Title: Homo sapiens MSANTD3 (Myb/SANT-like DNA-binding domain-containing protein 3)

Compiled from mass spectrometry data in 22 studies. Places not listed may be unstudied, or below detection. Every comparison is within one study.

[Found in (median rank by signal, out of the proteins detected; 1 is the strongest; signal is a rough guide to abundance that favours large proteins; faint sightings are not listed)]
- pericytes  rank 1700 of 6500 (1 study)
- pericytes (Homo sapiens with Severe acute respiratory syndrome coronavirus 2)  rank 2300 of 6500 (1 study)
- pericytes (Homo sapiens with Human immunodeficiency virus 1 with Severe acute respiratory syndrome coronavirus 2)  rank 2500 of 6500 (1 study)
- HT-1080 cells  rank 5400 of 8900 (1 study)

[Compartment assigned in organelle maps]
- nucleus  NCI-H1975 cells, NCI-H2009 cells

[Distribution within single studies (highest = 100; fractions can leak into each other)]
- BT-20 cells 100, SUM149PT cells 86, MDA-MB-157 cells 73, HCC38 cells 70, down to HCC1419 cells 44
- BT-549 cells 100, MDA-MB-231 cells 91, SUM185PE cells 81, HCC1937 cells 70, down to MDA-MB-453 cells 52
- fractions of neural stem cells: nucleus 100, whole 32, cytosol 12

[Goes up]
- Torin plus ATR inhibitor vs Torin alone [cultured human cells (FamC set)]: 1.6× (n=4)
- embryoid body differentiation vs undifferentiated stem cells [embryoid bodies differentiated from human HS980 embryonic stem cells vs human HS980 embryonic stem cells]: 3.1× (n=3)
- erdafitinib-resistant vs parental [human JMSU1 bladder cancer cells]: 1.8× (n=3)
- pitavastatin plus GGPP vs pitavastatin alone, in BRAF-inhibitor resistant cells [human K029A melanoma cells]: 1.4× (n=3)
- large cell neuroendocrine carcinoma vs adenocarcinoma [early-stage non-small cell lung cancer tumours]: 1.3× (n=10)
- 5 uM brequinar (24 h) vs DMSO [human PaTu-8988T pancreatic cancer cells]: 1.8× (n=3)

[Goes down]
- day 4 of differentiation vs day 0 iPSCs [human Ff-I01 iPSCs differentiated into hepatocyte-like cells in 2D culture]: 2.2× (n=2)
- day 17 of differentiation vs day 0 iPSCs [human Ff-I01 iPSCs differentiated into hepatocyte-like cells in 2D culture]: 2.5× (n=2)
- day 21 of differentiation vs day 0 iPSCs [human Ff-I01 iPSCs differentiated into hepatocyte-like cells in 2D culture]: 3.2× (n=3)
- chronic BRAF-inhibitor resistant vs parental, both DMSO-treated [human K029A melanoma cells]: 6.7× (n=3)
- 25% cell-free amniotic fluid vs none, both with TGFb [human LX2 hepatic stellate cells]: 2× (n=3)
- talazoparib (50 nM, 48 h) vs DMSO [human MEL202 uveal melanoma cells with SF3B1 R625G mutation]: 3.1× (n=3)
- differentiation for 10 days vs undifferentiated, wild type [human SH-SY5Y neuroblastoma cells]: 1.8× (n=3)

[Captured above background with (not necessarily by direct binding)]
- GFP-NRBP1 pull-down vs wild-type cells (no GFP), both treated with 0.5 M sorbitol for 30 min [anti-GFP pull-downs from human HEK293 cells]: 2.2× (n=5, technical repeats)
- HA-NUDCD3 wild-type pull-down vs empty vector [anti-HA pull-downs from human MOLT4 cells transduced with empty vector or HA-tagged NUDCD3]: quantified only in WT NUDCD3 (n=3)
- EZH2 ProtA-TurboID vs IgG control, after DMSO [human NCI-H69 small cell lung cancer cells]: 4.8× (n=3)

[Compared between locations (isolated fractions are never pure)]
- nucleus vs whole cell input [human neural stem cells]: 3.2× higher (n=4)
- nucleus vs cytosol [human neural stem cells]: 8.4× higher (n=4)

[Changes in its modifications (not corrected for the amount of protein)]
- S274 phosphorylation (Q96H12): okadaic acid vs untreated [human retinal pigment epithelial cells]: 1.4× lower (n=3)
- S96 phosphorylation (Q96H12): 10% serum (10 min) vs untreated [human ML-1 cells]: 13× higher (n=4)
- S98 phosphorylation (Q96H12): 500 nM HSND80 (4 h) vs DMSO [human MDA-MB-231 breast cancer cells]: 2.1× higher (n=4)